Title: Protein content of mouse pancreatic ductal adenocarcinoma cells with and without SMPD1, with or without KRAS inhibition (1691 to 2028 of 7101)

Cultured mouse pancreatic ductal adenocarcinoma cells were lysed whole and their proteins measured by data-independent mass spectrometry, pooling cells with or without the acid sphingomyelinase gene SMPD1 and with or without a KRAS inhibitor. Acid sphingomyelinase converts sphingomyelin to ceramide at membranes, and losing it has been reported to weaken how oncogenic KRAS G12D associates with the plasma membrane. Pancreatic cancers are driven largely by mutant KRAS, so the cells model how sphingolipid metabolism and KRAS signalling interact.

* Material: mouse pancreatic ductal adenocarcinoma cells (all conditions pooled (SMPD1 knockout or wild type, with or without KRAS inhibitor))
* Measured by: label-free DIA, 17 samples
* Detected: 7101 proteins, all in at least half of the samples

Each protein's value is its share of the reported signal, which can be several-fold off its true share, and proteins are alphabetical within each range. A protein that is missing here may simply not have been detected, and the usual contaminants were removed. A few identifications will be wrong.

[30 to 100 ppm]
gene	name
Abcb7	Iron-sulfur clusters transporter ABCB7, mitochondrial
Abi1	Abl interactor 1
Abr	Isoform of Q5SSL4, Active breakpoint cluster region-related protein
Acad9	Complex I assembly factor ACAD9, mitochondrial
Acads	Short-chain specific acyl-CoA dehydrogenase, mitochondrial
Acox1	Peroxisomal acyl-coenzyme A oxidase 1
Actr10	Actin-related protein 10
Acy1	Isoform of Q99JW2, N-acyl-aliphatic-L-amino acid amidohydrolase
Adrm1	Proteasomal ubiquitin receptor ADRM1
Akt1s1	Proline-rich AKT1 substrate 1
Amdhd2	N-acetylglucosamine-6-phosphate deacetylase
Ap1g1	AP-1 complex subunit gamma-1
Arfip1	Arfaptin-1
Arl6ip1	ADP-ribosylation factor-like protein 6-interacting protein 1
Arpin	Arpin
Arsb	Arylsulfatase B
Ascc2	Activating signal cointegrator 1 complex subunit 2
Asph	Aspartyl/asparaginyl beta-hydroxylase
Atp13a1	Endoplasmic reticulum transmembrane helix translocase
B2m	Beta-2-microglobulin
Bcat2	Branched-chain-amino-acid aminotransferase, mitochondrial
Bcl7a	B-cell CLL/lymphoma 7 protein family member A
Bcl7c	B-cell CLL/lymphoma 7 protein family member C
Birc6	Dual E2 ubiquitin-conjugating enzyme/E3 ubiquitin-protein ligase BIRC6
Blmh	Bleomycin hydrolase
Bod1l	Biorientation of chromosomes in cell division protein 1-like 1
Bola3	BolA-like protein 3
Bop1	Ribosome biogenesis protein BOP1
Brk1	Protein BRICK1
Bst2	Bone marrow stromal antigen 2
Casp3	Caspase-3
Casp8	Caspase-8
Ccdc43	Coiled-coil domain-containing protein 43
Ccdc50	Isoform of Q810U5, Coiled-coil domain containing 50
Ccs	Copper chaperone for superoxide dismutase
Cd2bp2	CD2 antigen cytoplasmic tail-binding protein 2
Cdc34	Ubiquitin-conjugating enzyme E2 R1
Cdc5l	Cell division cycle 5-like protein
Cdhr2	Cadherin-related family member 2
Cenpv	Centromere protein V
Cers5	Ceramide synthase 5
Chchd1	Small ribosomal subunit protein mS37
Chchd4	Mitochondrial intermembrane space import and assembly protein 40
Chmp5	Charged multivesicular body protein 5
Chtop	Chromatin target of PRMT1 protein
Cisd3	CDGSH iron-sulfur domain-containing protein 3, mitochondrial
Clasp1	Isoform of Q80TV8, CLIP associating protein 1
Cndp2	Cytosolic non-specific dipeptidase
Cobll1	Cordon-bleu protein-like 1
Col18a1	Collagen alpha-1(XVIII) chain
Comt	Catechol O-methyltransferase
Cops3	COP9 signalosome complex subunit 3
Cops4	COP9 signalosome complex subunit 4
Cops7a	COP9 signalosome complex subunit 7a
Cox7b	Cytochrome c oxidase subunit 7B, mitochondrial
Cpt1a	Carnitine O-palmitoyltransferase 1, liver isoform
Crkl	Crk-like protein
Csnk1a1	Casein kinase I isoform alpha
Ctsc	Dipeptidyl peptidase 1
Cul1	Cullin-1
Cyrib	CYFIP-related Rac1 interactor B
D8Ertd738e	Leydig cell tumor 10 kDa protein homolog
Dbt	Lipoamide acyltransferase component of branched-chain alpha-keto acid dehydrogenase complex, mitochondrial
Dcps	m7GpppX diphosphatase
Dctn1	Isoform of O08788, Dynactin subunit 1
Ddx23	RNA helicase
Ddx3y	ATP-dependent RNA helicase DDX3Y
Ddx46	Probable ATP-dependent RNA helicase DDX46
Dennd4c	DENN domain-containing protein 4C
Denr	Density-regulated protein
Dhrs7b	Dehydrogenase/reductase SDR family member 7B
Dnajb1	DnaJ homolog subfamily B member 1
Dnajb6	DnaJ homolog subfamily B member 6
Dnajc2	DnaJ homolog subfamily C member 2
Dnm1l	Dynamin-1-like protein
Dnm2	Dynamin-2
Dnttip2	Deoxynucleotidyltransferase terminal-interacting protein 2
Dr1	Protein Dr1
Dtd2	D-aminoacyl-tRNA deacylase 2
Dusp3	Dual specificity protein phosphatase 3
Edc3	Enhancer of mRNA-decapping protein 3
Eef1e1	Eukaryotic translation elongation factor 1 epsilon-1
Efhd2	Isoform of Q9D8Y0, EF hand domain containing 2
Efr3a	Protein EFR3 homolog A
Enpp4	Bis(5'-adenosyl)-triphosphatase enpp4
Epb41l2	Band 4.1-like protein 2
Erbin	Erbin
Erlin2	Erlin-2
Ermp1	Endoplasmic reticulum metallopeptidase 1
Exosc4	Exosome complex component RRP41
Exosc7	Exosome complex exonuclease RRP42
Exosc8	Exosome complex component RRP43
Fads2	Acyl-CoA 6-desaturase
Fam234a	Protein FAM234A
Fam50a	Protein FAM50A
Fam98a	Protein FAM98A
Fen1	Isoform of P39749, Flap endonuclease 1
Fip1l1	Pre-mRNA 3'-end-processing factor FIP1
Fis1	Mitochondrial fission 1 protein
Fkbp8	Peptidyl-prolyl cis-trans isomerase FKBP8
Flii	Protein flightless-1 homolog
Fundc2	FUN14 domain-containing protein 2
Gatad2b	Transcriptional repressor p66-beta
Gatd1	Glutamine amidotransferase-like class 1 domain-containing protein 1
Gfm1	Elongation factor G, mitochondrial
Glb1	Beta-galactosidase
Glmp	Glycosylated lysosomal membrane protein
Gm56451	Predicted gene, 56451
Gm6489	Predicted gene 6489
Gna13	Guanine nucleotide-binding protein subunit alpha-13
Gps1	Isoform of Q99LD4, G protein pathway suppressor 1
Gpx4	Phospholipid hydroperoxide glutathione peroxidase GPX4
Grsf1	G-rich sequence factor 1
Gtf2a1	Transcription initiation factor IIA subunit 1
Gusb	Beta-glucuronidase
H2bc26/H2bu2	Histone H2B type 3-B
Hacd3	Very-long-chain (3R)-3-hydroxyacyl-CoA dehydratase 3
Hars2	Histidine--tRNA ligase, mitochondrial
Hccs	Holocytochrome c-type synthase
Hexb	Beta-hexosaminidase subunit beta
Hexim1	Protein HEXIM1
Hint2	Adenosine 5'-monophosphoramidase HINT2
Hk2	Hexokinase-2
Hmgcs1	Hydroxymethylglutaryl-CoA synthase, cytoplasmic
Hnrnph2	Heterogeneous nuclear ribonucleoprotein H2
Hpf1	Histone PARylation factor 1
Hs2st1	Heparan sulfate 2-O-sulfotransferase 1
Hsbp1	Heat shock factor-binding protein 1
Hscb	Isoform of Q8K3A0, HscB iron-sulfur cluster co-chaperone
Hsd17b11	Estradiol 17-beta-dehydrogenase 11
Hspg2	Isoform of Q05793, Perlecan (heparan sulfate proteoglycan 2)
Htra2	Serine protease HTRA2, mitochondrial
Huwe1	E3 ubiquitin-protein ligase HUWE1
Igf2bp2	Insulin-like growth factor 2 mRNA-binding protein 2
Ilk	Scaffold protein ILK
Irgm1	Immunity-related GTPase family M protein 1
Isy1	Pre-mRNA-splicing factor ISY1 homolog
Itga2	Integrin alpha-2
Kras	GTPase KRas
Ktn1	Isoform of Q61595, Kinectin 1
Lama5	Laminin subunit alpha-5
Lamb1	Isoform of P02469, Laminin B1
Lamtor2	Ragulator complex protein LAMTOR2
Lamtor3	Ragulator complex protein LAMTOR3
Lamtor4	Ragulator complex protein LAMTOR4
Llgl2	LLGL scribble cell polarity complex component 2
Lmnb2	Lamin-B2
Lnpep	Leucyl-cystinyl aminopeptidase
Lpcat3	Lysophospholipid acyltransferase 5
Lrpprc	Leucine-rich PPR motif-containing protein, mitochondrial
Lrrc20	Leucine-rich repeat-containing protein 20
Lrrc47	Leucine-rich repeat-containing protein 47
Lsr	Lipolysis-stimulated lipoprotein receptor
Luc7l	Putative RNA-binding protein Luc7-like 1
Mad2l1	Mitotic spindle assembly checkpoint protein MAD2A
Magt1	Dolichyl-diphosphooligosaccharide--protein glycosyltransferase subunit MAGT1
Map1b	Microtubule-associated protein 1B
Map2k2	Isoform of Q63932, Mitogen-activated protein kinase kinase 2
Mat2b	Methionine adenosyltransferase 2 subunit beta
Med8	Mediator of RNA polymerase II transcription subunit 8
Memo1	Protein MEMO1
Micos13	MICOS complex subunit MIC13
Micu1	Calcium uptake protein 1, mitochondrial
Mlf2	Myeloid leukemia factor 2
Mpp1	55 kDa erythrocyte membrane protein
Mpst	3-mercaptopyruvate sulfurtransferase
Mrpl14	Large ribosomal subunit protein uL14m
Mrpl28	Large ribosomal subunit protein bL28m
Mrpl32	Large ribosomal subunit protein bL32m
Mrpl40	Large ribosomal subunit protein mL40
Mrpl55	Large ribosomal subunit protein mL55
Mrpl57	Large ribosomal subunit protein mL63
Mrpl58	Large ribosomal subunit protein mL62
Mrps22	Small ribosomal subunit protein mS22
Mrps31	Small ribosomal subunit protein mS31
Mrps34	Small ribosomal subunit protein mS34
Mtfr1l	Mitochondrial fission regulator 1-like
Mtx1	Isoform of P47802, Metaxin 1
Mtx2	Metaxin-2
Myl12b	Myosin regulatory light chain 12B
Myo1d	Unconventional myosin-Id
Myo1e	Unconventional myosin-Ie
Naa10	N-alpha-acetyltransferase 10
Naa50	N-alpha-acetyltransferase 50
Nans	N-acetylneuraminate-9-phosphate synthase
Naxd	ATP-dependent (S)-NAD(P)H-hydrate dehydratase
Ncapd2	Isoform of Q8K2Z4, Condensin complex subunit 1
Ncaph	Condensin complex subunit 2
Ndufa12	NADH dehydrogenase [ubiquinone] 1 alpha subcomplex subunit 12
Ndufaf2	NADH dehydrogenase [ubiquinone] 1 alpha subcomplex assembly factor 2
Ndufb11	NADH dehydrogenase [ubiquinone] 1 beta subcomplex subunit 11, mitochondrial
Ndufc2	NADH dehydrogenase [ubiquinone] 1 subunit C2
Ndufs2	NADH dehydrogenase [ubiquinone] iron-sulfur protein 2, mitochondrial
Ndufs3	NADH dehydrogenase [ubiquinone] iron-sulfur protein 3, mitochondrial
Nectin2	Nectin-2
Nif3l1	NIF3-like protein 1
Nip7	60S ribosome subunit biogenesis protein NIP7 homolog
Nnt	NAD(P) transhydrogenase, mitochondrial
Nop16	Nucleolar protein 16
Nop2	Isoform of Q922K7, NOP2 nucleolar protein
Nubp1	Cytosolic Fe-S cluster assembly factor NUBP1
Nucb2	Nucleobindin-2
Nup58	Nucleoporin p58/p45
Oasl1	2'-5'-oligoadenylate synthase-like protein 1
Ogfr	Opioid growth factor receptor
Ostf1	Osteoclast-stimulating factor 1
Pacsin3	Protein kinase C and casein kinase II substrate protein 3
Padi2	Protein-arginine deiminase type-2
Paip2b	Polyadenylate-binding protein-interacting protein 2B
Palm	Paralemmin-1
Palmd	Palmdelphin
Pals2	Protein PALS2
Parva	Alpha-parvin
Pcyt1a	Choline-phosphate cytidylyltransferase A
Pdcl3	Phosducin-like protein 3
Pdhx	Pyruvate dehydrogenase protein X component, mitochondrial
Pes1	Pescadillo homolog
Pex14	Peroxisomal membrane protein PEX14
Phactr4	Phosphatase and actin regulator 4
Pik3c2a	Phosphatidylinositol 4-phosphate 3-kinase C2 domain-containing subunit alpha
Plcd3	1-phosphatidylinositol 4,5-bisphosphate phosphodiesterase delta-3
Pld3	5'-3' exonuclease PLD3
Plin4	Isoform of O88492, Perilipin 4
Plscr3	Phospholipid scramblase 3
Polr2d	DNA-directed RNA polymerase II subunit RPB4
Polr2e	DNA-directed RNA polymerases I, II, and III subunit RPABC1
Polr2j	DNA-directed RNA polymerase II subunit RPB11
Ppig	Peptidyl-prolyl cis-trans isomerase G
Ppm1a	Protein phosphatase 1A
Ppp1r11	Isoform of Q8K1L5, E3 ubiquitin-protein ligase PPP1R11
Ppp1r18	Phostensin
Ppp1r7	Protein phosphatase 1 regulatory subunit 7
Ppp2ca	Serine/threonine-protein phosphatase 2A catalytic subunit alpha isoform
Ppp2r5a	Serine/threonine-protein phosphatase 2A 56 kDa regulatory subunit alpha isoform
Ppp6r3	Serine/threonine-protein phosphatase 6 regulatory subunit 3
Preb	Guanine nucleotide-exchange factor SEC12
Prkci	Protein kinase C iota type
Prmt5	Isoform of Q8CIG8, Protein arginine N-methyltransferase 5
Prpsap2	Phosphoribosyl pyrophosphate synthase-associated protein 2
Prxl2a	Peroxiredoxin-like 2A
Psme2	Proteasome activator complex subunit 2
Ptp4a2	Protein tyrosine phosphatase type IVA 2
Pum2	Pumilio homolog 2
Pvr	Poliovirus receptor
Pxn	Paxillin
Pygb	Glycogen phosphorylase, brain form
Rab22a	Ras-related protein Rab-22A
Rabif	Guanine nucleotide exchange factor MSS4
Rad23a	UV excision repair protein RAD23 homolog A
Rae1	mRNA export factor
Rai14	Ankycorbin
Rbm17	Splicing factor 45
Rbm42	RNA-binding protein 42
Rbm4b	RNA-binding protein 4B
Rbms1	Isoform of Q91W59, RNA binding motif, single stranded interacting protein 1
Rfc4	Replication factor C subunit 4
Rfk	Riboflavin kinase
Rhog	Rho-related GTP-binding protein RhoG
Rnmt	mRNA cap guanine-N(7) methyltransferase
Rock2	Isoform of P70336, Rho-associated protein kinase
Rpl22l1	Ribosomal protein eL22-like 1
Rprd1b	Regulation of nuclear pre-mRNA domain-containing protein 1B
Rps6ka3	Ribosomal protein S6 kinase alpha-3
Rptor	Isoform of Q8K4Q0, Regulatory associated protein of MTOR, complex 1
RTRAF	RNA transcription, translation and transport factor protein
Rwdd1	RWD domain-containing protein 1
Sacm1l	Phosphatidylinositol-3-phosphatase SAC1
Samm50	Sorting and assembly machinery component 50 homolog
Sap30bp	SAP30-binding protein
Sarg	Specifically androgen-regulated gene protein
Sart1	U4/U6.U5 tri-snRNP-associated protein 1
Scaf11	SR-related CTD-associated factor 11
Sco1	Protein SCO1 homolog, mitochondrial
Sdhc	Succinate dehydrogenase cytochrome b560 subunit, mitochondrial
Sec11a	Signal peptidase complex catalytic subunit SEC11A
Sec23a	Protein transport protein Sec23A
Selenof	Selenoprotein F
Sephs1	Selenide, water dikinase 1
Serf2	Small EDRK-rich factor 2
Sh3pxd2b	SH3 and PX domain-containing protein 2B
Shmt1	Serine hydroxymethyltransferase, cytosolic
Sigirr	Single Ig IL-1-related receptor
Skic8	Superkiller complex protein 8
Slc25a11	Mitochondrial 2-oxoglutarate/malate carrier protein
Slc26a2	Sulfate transporter
Slco2a1	Solute carrier organic anion transporter family member 2A1
Smarcd2	SWI/SNF-related matrix-associated actin-dependent regulator of chromatin subfamily D member 2
Smarce1	SWI/SNF-related matrix-associated actin-dependent regulator of chromatin subfamily E member 1
Smc1a	Structural maintenance of chromosomes protein 1A
Smc2	Structural maintenance of chromosomes protein 2
Smc3	Structural maintenance of chromosomes protein 3
Sms	Spermine synthase
Snrnp40	U5 small nuclear ribonucleoprotein 40 kDa protein
Snrpb2	U2 small nuclear ribonucleoprotein B''
Snrpe	Small nuclear ribonucleoprotein E
Snx1	Isoform of Q9WV80, Sorting nexin-1
Snx6	Sorting nexin-6
Spag9	C-Jun-amino-terminal kinase-interacting protein 4
Spint2	Kunitz-type protease inhibitor 2
Sqor	Sulfide:quinone oxidoreductase, mitochondrial
Src	Proto-oncogene tyrosine-protein kinase Src
Ssr3	Translocon-associated protein subunit gamma
Ssrp1	FACT complex subunit SSRP1
Strbp	Spermatid perinuclear RNA-binding protein
Swi5	Isoform of Q8K3D3, DNA repair protein SWI5 homolog
Syap1	Synapse-associated protein 1
Tbcb	Tubulin-folding cofactor B
Thyn1	Thymocyte nuclear protein 1
Tm9sf4	Transmembrane 9 superfamily member 4
Tmbim6	Bax inhibitor 1
Tmed2	Transmembrane emp24 domain-containing protein 2
Tmem9	Proton-transporting V-type ATPase complex assembly regulator TMEM9
Tnpo3	Transportin-3
Tomm40	Mitochondrial import receptor subunit TOM40 homolog
Top1	DNA topoisomerase 1
Tra2a	Transformer-2 protein homolog alpha
Trappc3	Trafficking protein particle complex subunit 3
Trip10	Cdc42-interacting protein 4
Tsen34	tRNA-splicing endonuclease subunit Sen34
Ubtf	Isoform of P25976, Upstream binding transcription factor, RNA polymerase I
Ubxn2b	UBX domain-containing protein 2B
Ugt2b34	UDP-glucuronosyltransferase
Usp14	Ubiquitin carboxyl-terminal hydrolase 14
Vcam1	Vascular cell adhesion protein 1
Vil1	Villin-1
Vps16	Isoform of Q920Q4, Vacuolar protein sorting-associated protein 16 homolog
Vti1b	Isoform of O88384, Vesicle transport through interaction with t-SNAREs 1B
Wars1	Tryptophan--tRNA ligase, cytoplasmic
Wdr12	Ribosome biogenesis protein WDR12
Wnk1	Serine/threonine-protein kinase WNK1
Xrcc5	X-ray repair cross-complementing protein 5
Xrn2	5'-3' exoribonuclease 2
Ythdf3	YTH domain-containing family protein 3
Zc3hc1	Zinc finger C3HC-type protein 1
Zfand6	AN1-type zinc finger protein 6
Znf593	Zinc finger protein 593
Zpr1	Zinc finger protein ZPR1
Zranb2	Zinc finger Ran-binding domain-containing protein 2